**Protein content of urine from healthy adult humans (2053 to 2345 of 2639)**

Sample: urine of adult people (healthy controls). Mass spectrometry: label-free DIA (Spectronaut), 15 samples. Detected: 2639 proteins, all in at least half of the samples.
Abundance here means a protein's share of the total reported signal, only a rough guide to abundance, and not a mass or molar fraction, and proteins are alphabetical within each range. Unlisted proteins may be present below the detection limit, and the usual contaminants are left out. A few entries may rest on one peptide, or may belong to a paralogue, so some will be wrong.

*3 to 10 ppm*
A0A0X9UWL5 (GCT-A5 light chain variable region)
A0A1B0GVF1 (Threonine--tRNA ligase)
A0A384MDQ7 (Epididymis secretory sperm binding protein)
A0A5C2FTR7 (IGL c229_light_IGKV1-12_IGKJ3)
A0A5C2FU72 (IGL c193_light_IGKV3-20_IGKJ3)
A0A5C2FUX0 (IGL c394_light_IGLV2-14_IGLJ1)
A0A5C2FVF5 (IGL c50_light_IGKV1-5_IGKJ4)
A0A5C2FVR7 (IGL c180_light_IGKV3-20_IGKJ1)
A0A5C2FVX0 (IGL c230_light_IGKV3-11_IGKJ2)
A0A5C2FWT9 (IGL c580_light_IGKV4-1_IGKJ1)
A0A5C2FWU2 (IGL c656_light_IGKV1-27_IGKJ4)
A0A5C2FXM8 (IGL c1758_light_IGLV2-14_IGLJ2)
A0A5C2FYZ9 (IGL c1894_light_IGKV3-20_IGKJ1)
A0A5C2FZ94 (IGL c2242_light_IGLV1-51_IGLJ3)
A0A5C2FZH4 (IGL c2322_light_IGKV1-12_IGKJ3)
A0A5C2FZT2 (IGL c1636_light_IGKV1-9_IGKJ4)
A0A5C2G0M4 (IGL c1067_light_IGLV1-40_IGLJ3)
A0A5C2G182 (IGL c2909_light_IGKV4-1_IGKJ2)
A0A5C2G1L6 (IGL c2440_light_IGLV2-11_IGLJ1)
A0A5C2G1S3 (IGL c283_light_IGLV2-14_IGLJ2)
A0A5C2G1W2 (IGL c2904_light_IGKV4-1_IGKJ4)
A0A5C2G2V5 (IGL c3244_light_IGKV2D-40_IGKJ2)
A0A5C2G306 (IGL c2980_light_IGKV3-11_IGKJ2)
A0A5C2G3V4 (IGL c3852_light_IGLV2-23_IGLJ2)
A0A5C2G3Y2 (IGL c3882_light_IGKV1-5_IGKJ5)
A0A5C2G600 (IGH c386_heavy__IGHV3-30_IGHD3-22_IGHJ4)
A0A5C2G6E4 (IGL c1983_light_IGLV2-11_IGLJ1)
A0A5C2G6T6 (IGH c8_heavy__IGHV3-74_IGHD1-26_IGHJ1)
A0A5C2G736 (IGL c254_light_IGKV3-15_IGKJ2)
A0A5C2G752 (IGL c4166_light_IGKV3-20_IGKJ4)
A0A5C2G7M4 (IGL c10_light_IGKV1D-13_IGKJ3)
A0A5C2G8B0 (IGL c36_light_IGKV1-5_IGKJ2)
A0A5C2G8B3 (IGL c2683_light_IGLV3-21_IGLJ2)
A0A5C2G8V5 (IGH + IGL c113_heavy_IGHV3-33_IGHD6-6_IGHJ6)
A0A5C2G8Y5 (IGL c2853_light_IGKV3-11_IGKJ1)
A0A5C2G8Y7 (IGL c260_light_IGKV1-12_IGKJ5)
A0A5C2G9I6 (IGL c442_light_IGKV1D-39_IGKJ1)
A0A5C2GAI0 (IGH + IGL c105_light_IGKV1D-13_IGKJ1)
A0A5C2GAL8 (IGH + IGL c122_heavy_IGHV3-21_IGHD2-15_IGHJ4)
A0A5C2GBH3 (IGH + IGL c552_light_IGLV1-51_IGLJ3)
A0A5C2GC55 (IGL c3883_light_IGLV2-11_IGLJ2)
A0A5C2GCA5 (IGL c213_light_IGKV3D-20_IGKJ4)
A0A5C2GCJ4 (IGH + IGL c313_light_IGLV2-11_IGLJ3)
A0A5C2GCV9 (IGL c561_light_IGLV1-44_IGLJ3)
A0A5C2GF46 (IG c1011_heavy_IGHV3-7_IGHD3-3_IGHJ1)
A0A5C2GFN5 (IG c482_heavy_IGHV3-30_IGHD3-9_IGHJ6)
A0A5C2GG46 (IGL c389_light_IGKV1D-39_IGKJ1)
A0A5C2GGZ9 (IGH + IGL c461_light_IGKV1-16_IGKJ4)
A0A5C2GH93 (IG c1022_light_IGLV1-44_IGLJ2)
A0A5C2GHB0 (IGH + IGL c571_light_IGLV1-40_IGLJ3)
A0A5C2GHJ7 (IG c1102_heavy_IGHV3-74_IGHD3-22_IGHJ4)
A0A5C2GHK5 (IG c672_light_IGKV1-16_IGKJ4)
A0A5C2GIP7 (IG c88_light_IGLV3-25_IGLJ2)
A0A5C2GJ87 (IG c600_light_IGKV3-11_IGKJ5)
A0A5C2GJR5 (IG c837_light_IGKV1-39_IGKJ2)
A0A5C2GJV5 (IG c774_heavy_IGHV3-7_IGHD3-3_IGHJ6)
A0A5C2GKF7 (IG c289_heavy_IGHV4-39_IGHD3-10_IGHJ5)
A0A5C2GKP4 (IG c732_light_IGKV3-15_IGKJ4)
A0A5C2GKV5 (IG c804_light_IGKV1-9_IGKJ5)
A0A5C2GLX2 (IG c107_light_IGLV2-11_IGLJ1)
A0A5C2GPN4 (IG c540_heavy_IGHV3-33_IGHD5-24_IGHJ2)
A0A5C2GQF4 (IG c1133_heavy_IGHV4-31_IGHD6-13_IGHJ4)
A0A5C2GR55 (IG c1199_light_IGLV2-14_IGLJ3)
A0A5C2GRK2 (IG c7_light_IGKV3-20_IGKJ5)
A0A5C2GT47 (IG c517_light_IGKV3-15_IGKJ1)
A0A5C2GTH8 (IG c741_light_IGKV1D-39_IGKJ1)
A0A5C2GU71 (IG c1055_light_IGKV3-11_IGKJ5)
A0A5C2GUH6 (IG c1184_light_IGKV3-20_IGKJ1)
A0A5C2GV43 (IG c732_light_IGKV1-12_IGKJ5)
A0A5C2GXV2 (IG c540_light_IGKV1-5_IGKJ2)
A0A5C2GXX2 (IG c1602_light_IGKV1D-13_IGKJ3)
A0A5C2GY15 (IG c1507_heavy_IGHV3-30_IGHD5-24_IGHJ2)
A0A7S5C1D9 (IGH c2097_heavy_IGHV3-7_IGHD6-19_IGHJ6)
A0A7S5C661 (IGH c3844_heavy_IGHV3-74_IGHD6-19_IGHJ4)
A0A7S5EYH4 (IGH c3854_heavy_IGHV5-51_IGHD3-10_IGHJ3)
A0A8Q3SIA1 (Complement factor H)
A2NV54 (Precursor (AA -19 to 108))
ACAT1 (Acetyl-CoA acetyltransferase, mitochondrial) [P24752]
ACP1 (Low molecular weight phosphotyrosine protein phosphatase) [P24666]
ACTBL2 (Beta-actin-like protein 2) [Q562R1]
ADGRB2 (Adhesion G protein-coupled receptor B2) [O60241]
ADGRL2 (Adhesion G protein-coupled receptor L2) [A0A6I8PIV6]
AEBP1 (Adipocyte enhancer-binding protein 1) [Q8IUX7]
AK1 (Adenylate kinase isoenzyme 1) [P00568]
AKR1B10 (Aldo-keto reductase family 1 member B10) [O60218]
AKR7A3 (Aldo-keto reductase family 7 member A3) [O95154]
ALPL (Alkaline phosphatase, tissue-nonspecific isozyme) [P05186]
APEH (Acylamino-acid-releasing enzyme) [P13798]
APOB (Apolipoprotein B (Including Ag(X) antigen)) [C0JYY2]
ARL3 (ADP-ribosylation factor-like protein 3) [P36405]
ARPC2 (Actin-related protein 2/3 complex subunit 2) [O15144]
ARPC3 (Actin-related protein 2/3 complex subunit 3) [O15145]
ATF6B (Cyclic AMP-dependent transcription factor ATF-6 beta) [Q99941]
ATP1A1 (Sodium/potassium-transporting ATPase subunit alpha-1) [P05023]
ATP5F1A (ATP synthase F(1) complex subunit alpha, mitochondrial) [P25705]
ATP6V1E1 (V-type proton ATPase subunit E 1) [P36543]
B3GNT3 (N-acetyllactosaminide beta-1,3-N-acetylglucosaminyltransferase 3) [Q9Y2A9]
B7ZAH9 (cDNA, FLJ79193, highly similar to Beta-1,4-galactosyltransferase 1)
BHMT2 (S-methylmethionine--homocysteine S-methyltransferase BHMT2) [Q9H2M3]
BLMH (Bleomycin hydrolase) [Q13867]
BOC (Brother of CDO) [Q9BWV1]
BOLA2 (BolA-like protein 2) [Q9H3K6]
BPNT2 (Golgi-resident adenosine 3',5'-bisphosphate 3'-phosphatase) [Q9NX62]
CAPS (Calcyphosin) [Q13938]
CCN3 (CCN family member 3) [P48745]
CCS (Copper chaperone for superoxide dismutase) [O14618]
CD226 (CD226 antigen) [Q15762]
CD2AP (CD2-associated protein) [Q9Y5K6]
CEACAM3 (Cell adhesion molecule CEACAM3) [P40198]
CHMP6 (Charged multivesicular body protein 6) [Q96FZ7]
CIDEC (Lipid transferase CIDEC) [Q96AQ7]
CKMT1A (Creatine kinase U-type, mitochondrial) [P12532]
CNNM3 (Metal transporter CNNM3) [Q8NE01]
COX4I1 (Cytochrome c oxidase subunit 4 isoform 1, mitochondrial) [P13073]
COX5A (Cytochrome c oxidase subunit 5A, mitochondrial) [P20674]
COX5B (Cytochrome c oxidase subunit 5B, mitochondrial) [P10606]
CSK (Tyrosine-protein kinase CSK) [P41240]
CTSG (Cathepsin G) [P08311]
CTSO (Cathepsin O) [A0A7I2V4E3]
CYB5A (Cytochrome b5) [P00167]
CYCS (Cytochrome c) [P99999]
DCN (Decorin) [P07585]
DPP3 (Dipeptidyl peptidase 3) [Q9NY33]
DPYS (Dihydropyrimidinase) [Q14117]
ECE1 (Endothelin-converting enzyme 1) [P42892]
EEF1D (Elongation factor 1-delta) [P29692]
EEF1G (Elongation factor 1-gamma) [P26641]
EEF2 (Elongation factor 2) [P13639]
EFHD1 (EF-hand domain family, member D1, isoform CRA_a) [Q59EU6]
EFHD2 (EF-hand domain-containing protein D2) [Q96C19]
EIF3B (Eukaryotic translation initiation factor 3 subunit B) [P55884]
EIF4B (Eukaryotic translation initiation factor 4B) [P23588]
ELANE (Neutrophil elastase) [P08246]
ENPP6 (Glycerophosphocholine cholinephosphodiesterase ENPP6) [Q6UWR7]
ENPP7 (Ectonucleotide pyrophosphatase/phosphodiesterase family member 7) [Q6UWV6]
EPB41L2 (Band 4.1-like protein 2) [O43491]
EPHB2 (Ephrin type-B receptor 2) [P29323]
EPHX2 (Bifunctional epoxide hydrolase 2) [P34913]
ERBB2 (Receptor tyrosine-protein kinase erbB-2) [P04626]
F10 (Coagulation factor X) [P00742]
F11 (Coagulation factor XI) [P03951]
F9 (Coagulation factor IX) [P00740]
FAM171A1 (Protein FAM171A1) [Q5VUB5]
FBLN2 (Fibulin-2) [P98095]
FGF9 (Fibroblast growth factor 9) [P31371]
FH (Fumarate hydratase, mitochondrial) [P07954]
FKBP8 (Peptidyl-prolyl cis-trans isomerase FKBP8) [Q14318]
FLOT1 (Flotillin-1) [O75955]
FRAS1 (Extracellular matrix organizing protein FRAS1) [Q86XX4]
G6PD (Glucose-6-phosphate 1-dehydrogenase) [P11413]
GALM (Galactose mutarotase) [Q96C23]
GATM (Glycine amidinotransferase, mitochondrial) [P50440]
GDA (Guanine deaminase) [Q9Y2T3]
GDI1 (Rab GDP dissociation inhibitor alpha) [P31150]
GET3 (ATPase GET3) [O43681]
GNAI2 (Guanine nucleotide-binding protein G(i) subunit alpha-2) [P04899]
GNAQ (Guanine nucleotide-binding protein G(q) subunit alpha) [P50148]
GORASP2 (Golgi reassembly-stacking protein 2) [Q9H8Y8]
GOT2 (Aspartate aminotransferase, mitochondrial) [P00505]
GPA33 (Cell surface A33 antigen) [Q99795]
GPT (Alanine aminotransferase 1) [P24298]
GPX1 (Glutathione peroxidase 1) [P07203]
GSTM1 (Glutathione S-transferase Mu 1) [P09488]
HAGH (Hydroxyacylglutathione hydrolase, mitochondrial) [Q16775]
HLA-DRB1 (HLA class II histocompatibility antigen, DRB1 beta chain) [P01911]
HMGB1 (High mobility group protein B1) [P09429]
HNRNPA2B1 (Heterogeneous nuclear ribonucleoproteins A2/B1) [P22626]
HNRNPC (Heterogeneous nuclear ribonucleoproteins C1/C2) [P07910]
HNRNPUL2 (Heterogeneous nuclear ribonucleoprotein U-like protein 2) [Q1KMD3]
HPCAL1 (Hippocalcin-like protein 1) [P37235]
HTRA1 (Serine protease HTRA1) [Q92743]
IGDCC4 (Immunoglobulin superfamily DCC subclass member 4) [Q8TDY8]
IGFBP4 (Insulin-like growth factor-binding protein 4) [P22692]
IMPA2 (Inositol monophosphatase 2) [O14732]
INHBC (Inhibin beta C chain) [P55103]
ITIH5 (Inter-alpha-trypsin inhibitor heavy chain H5) [C9J2H1]
K4EN11 (GAPDH)
KCTD12 (BTB/POZ domain-containing protein KCTD12) [Q96CX2]
KIAA1549 (UPF0606 protein KIAA1549) [Q9HCM3]
KITLG (Kit ligand) [P21583]
LAMC2 (Laminin subunit gamma-2) [Q13753]
LAMTOR5 (Ragulator complex protein LAMTOR5) [O43504]
LGALS1 (Galectin-1) [P09382]
LIFR (Leukemia inhibitory factor receptor) [P42702]
LILRB5 (Leukocyte immunoglobulin-like receptor subfamily B member 5) [O75023]
LITAF (Lipopolysaccharide-induced tumor necrosis factor-alpha factor) [Q99732]
LMNA (Prelamin-A/C) [P02545]
LNPEP (Leucyl-cystinyl aminopeptidase) [Q9UIQ6]
LRRC38 (Leucine-rich repeat-containing protein 38) [Q5VT99]
LTA4H (Leukotriene A-4 hydrolase) [P09960]
LYPLA1 (Acyl-protein thioesterase 1) [O75608]
MANSC1 (MANSC domain-containing protein 1) [Q9H8J5]
MBTPS1 (Membrane-bound transcription factor site-1 protease) [Q14703]
MFSD12 (Major facilitator superfamily domain-containing protein 12) [Q6NUT3]
MITD1 (MIT domain-containing protein 1) [Q8WV92]
MOB1B/MOB1A (MOB kinase activator 1B) [Q7L9L4]
MTPN (Myotrophin) [P58546]
NAAA (N-acylethanolamine-hydrolyzing acid amidase) [Q02083]
NDRG1 (Protein NDRG1) [Q92597]
NDRG2 (Protein NDRG2) [G3V2Y3]
NF2 (Neurofibromin 2 (Bilateral acoustic neuroma), isoform CRA_d) [A0A5K1VW66]
NME1 (Nucleoside diphosphate kinase A) [P15531]
NOMO3/NOMO1/NOMO2 (BOS complex subunit NOMO3) [P69849]
NPTX1 (Neuronal pentraxin-1) [Q15818]
NUCB2 (Nucleobindin-2) [P80303]
NUDT5 (ADP-sugar pyrophosphatase) [Q9UKK9]
OLFM1 (Noelin) [Q99784]
OXSR1 (Serine/threonine-protein kinase OSR1) [O95747]
P0DOX8 (Immunoglobulin lambda-1 light chain)
PACSIN2 (Protein kinase C and casein kinase substrate in neurons protein 2) [Q9UNF0]
PCDHGC5 (Protocadherin gamma-C5) [Q9Y5F6]
PDGFC (Platelet-derived growth factor C) [Q9NRA1]
PDIA6 (Protein disulfide-isomerase A6) [Q15084]
PDZK1 (Na(+)/H(+) exchange regulatory cofactor NHE-RF3) [Q5T2W1]
PEF1 (Peflin) [Q9UBV8]
PGM2 (Phosphopentomutase) [Q96G03]
PHGDH (D-3-phosphoglycerate dehydrogenase) [O43175]
PI3 (Elafin) [P19957]
PKLR (Pyruvate kinase PKLR) [P30613]
PLIN3 (Perilipin-3) [O60664]
PNPLA6 (Patatin-like phospholipase domain-containing protein 6) [Q8IY17]
PPA1 (Inorganic pyrophosphatase) [Q15181]
PPP2CB/PPP2CA (Serine/threonine-protein phosphatase 2A catalytic subunit beta isoform) [P62714]
PPP2R1A (Serine/threonine-protein phosphatase 2A 65 kDa regulatory subunit A alpha isoform) [P30153]
PPP4R1 (Serine/threonine-protein phosphatase 4 regulatory subunit 1) [Q8TF05]
PRND (Prion-like protein doppel) [Q9UKY0]
PRTN3 (Myeloblastin) [P24158]
PSAT1 (Phosphoserine aminotransferase) [Q9Y617]
PSMA2 (Proteasome subunit alpha type-2) [P25787]
PSMA5 (Proteasome subunit alpha type-5) [P28066]
PSMB4 (Proteasome subunit beta type-4) [P28070]
PSMD2 (26S proteasome non-ATPase regulatory subunit 2) [Q13200]
PTGR2 (Prostaglandin reductase 2) [Q8N8N7]
PTPA (Serine/threonine-protein phosphatase 2A activator) [Q15257]
PTPRF (Receptor-type tyrosine-protein phosphatase F) [P10586]
PYGL (Glycogen phosphorylase, liver form) [P06737]
Q96JD1 (Amyloid lambda 6 light chain variable region PIP)
RAB10 (Ras-related protein Rab-10) [P61026]
RAB1A (Ras-related protein Rab-1A) [P62820]
RAB4A (Ras-related protein Rab-4A) [P20338]
RAC1 (Ras-related C3 botulinum toxin substrate 1) [P63000]
RCN1 (Reticulocalbin-1) [Q15293]
RFNG (Beta-1,3-N-acetylglucosaminyltransferase radical fringe) [Q9Y644]
RNASE6 (Ribonuclease K6) [Q93091]
RPS14 (Small ribosomal subunit protein uS11) [P62263]
RPSA2 (Small ribosomal subunit protein uS2B) [A0A8I5KQE6]
RRAS (Ras-related protein R-Ras) [P10301]
RTN4RL1 (Reticulon-4 receptor-like 1) [Q86UN2]
S100A16 (Protein S100-A16) [Q96FQ6]
SCARA5 (Scavenger receptor class A member 5) [Q6ZMJ2]
SCN1B (Sodium channel regulatory subunit beta-1) [Q07699]
SEMG1 (Semenogelin-1) [P04279]
SERPINB5 (Serpin B5) [P36952]
SERPINB8 (Serpin B8) [P50452]
SEZ6L (Seizure 6-like protein) [Q9BYH1]
SHBG (Sex hormone-binding globulin) [P04278]
SIRPB2 (Signal-regulatory protein beta-2) [Q5JXA9]
SLAMF1 (Signaling lymphocytic activation molecule) [Q13291]
SLC17A5 (Sialin) [Q9NRA2]
SLC25A5 (ADP/ATP translocase 2) [P05141]
SLC38A4 (Sodium-coupled neutral amino acid transporter 4) [Q969I6]
SLC39A14 (Metal cation symporter ZIP14) [Q15043]
SNED1 (Sushi, nidogen and EGF-like domain-containing protein 1) [Q8TER0]
SOAT1 (Sterol O-acyltransferase 1) [P35610]
SPTAN1 (Spectrin alpha chain, non-erythrocytic 1) [Q13813]
SRL (Sarcalumenin) [I3L4D6]
ST3GAL4 (CMP-N-acetylneuraminate-beta-galactosamide-alpha-2,3-sialyltransferase 4) [Q11206]
STIP1 (Stress-induced-phosphoprotein 1) [P31948]
STX3 (Syntaxin-3) [Q13277]
TADA1 (Transcriptional adapter 1) [Q96BN2]
TAMALIN (Protein TAMALIN) [Q7Z6J2]
TAX1BP3 (Tax1-binding protein 3) [O14907]
TEX15 (Testis-expressed protein 15) [Q9BXT5]
TLR2 (Toll-like receptor 2) [O60603]
TMA7B/TMA7 (Translation machinery-associated protein 7B) [A0A024R1R8]
TMED4 (Transmembrane emp24 domain-containing protein 4) [Q7Z7H5]
TMEM106B (TMEM106B protein) [Q8N353]
TNFRSF10C (Tumor necrosis factor receptor superfamily member 10C) [O14798]
TNFRSF14 (Tumor necrosis factor receptor superfamily member 14) [Q92956]
TOM1L1 (TOM1-like protein 1) [O75674]
TOR1AIP2 (Torsin-1A-interacting protein 2) [Q8NFQ8]
TPD52L2 (Tumor protein D54) [O43399]
TPM1 (Tropomyosin alpha-1 chain) [B7Z596]
TSPAN4 (Tetraspanin-4) [O14817]
TTC38 (Tetratricopeptide repeat protein 38) [Q5R3I4]
TXNL1 (Thioredoxin-like protein 1) [O43396]
UFD1 (Ubiquitin recognition factor in ER-associated degradation protein 1) [Q92890]
UPK3A (Uroplakin-3a) [O75631]
VAMP2 (Vesicle-associated membrane protein 2) [P63027]
VCP (Transitional endoplasmic reticulum ATPase) [P55072]
VPS37D (Vacuolar protein sorting-associated protein 37D) [Q86XT2]
WDR1 (WD repeat-containing protein 1) [O75083]
YTHDC2 (3'-5' RNA helicase YTHDC2) [Q9H6S0]